Title: Glutathione S-transferase 2 (GSTM2), Gallus gallus

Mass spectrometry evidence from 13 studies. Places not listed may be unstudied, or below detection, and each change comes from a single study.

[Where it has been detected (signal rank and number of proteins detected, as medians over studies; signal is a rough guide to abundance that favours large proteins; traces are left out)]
* liver | rank 78 of 3300 (2 studies, 31 to 120)
* brain | rank 250 of 6300 (1 study)
* DF-1 cells (Gallus gallus with Infectious bursal disease virus) | rank 180 of 2900 (1 study)
* DF-1 cells | rank 220 of 2800 (1 study)
* midbrain | rank 320 of 5800 (1 study)
* breast muscle | rank 200 of 840 (2 studies, 190 to 200)
* DT40 cells | rank 690 of 5100 (2 studies, 450 to 920)
* blood plasma | rank 280 of 660 (1 study)
* embryonic fibroblasts | rank 900 of 2300 (1 study)
* bursa of Fabricius (Gallus gallus with Reticuloendotheliosis virus) | rank 2200 of 5600 (1 study)

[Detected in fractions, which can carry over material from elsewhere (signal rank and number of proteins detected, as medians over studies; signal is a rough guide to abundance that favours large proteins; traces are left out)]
* pectoralis major muscle, sarcoplasmic reticulum | rank 300 of 1700 (1 study)